**PLEOSDRAFT_1060916, Fe2OG dioxygenase domain-containing protein, Pleurotus ostreatus**

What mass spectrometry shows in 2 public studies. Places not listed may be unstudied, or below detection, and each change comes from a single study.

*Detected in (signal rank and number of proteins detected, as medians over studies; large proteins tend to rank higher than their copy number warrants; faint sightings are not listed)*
- cultured cells	#1000 of 3500 (2 studies, 600 to 1400)

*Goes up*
- xylose only vs glucose only as carbon source — Pleurotus ostreatus mycelium grown in submerged culture — 1.9× (n=2)
- 70% glucose/30% xylose vs glucose only as carbon source — Pleurotus ostreatus mycelium grown in submerged culture — 1.6× (n=2)